Title: Chaetomium thermophilum CTHT_0022720 – Putative heat shock protein

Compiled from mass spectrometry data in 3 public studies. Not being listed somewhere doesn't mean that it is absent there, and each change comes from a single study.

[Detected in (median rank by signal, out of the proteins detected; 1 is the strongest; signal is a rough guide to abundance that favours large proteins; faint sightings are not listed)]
• mycelium — #280 of 3700 (1 study)
• cultured cells — #410 of 5000 (1 study)

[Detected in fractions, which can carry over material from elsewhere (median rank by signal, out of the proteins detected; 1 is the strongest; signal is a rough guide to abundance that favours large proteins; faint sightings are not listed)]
• cultured cells, high-molecular-weight SEC fractions — #800 of 3000 (1 study)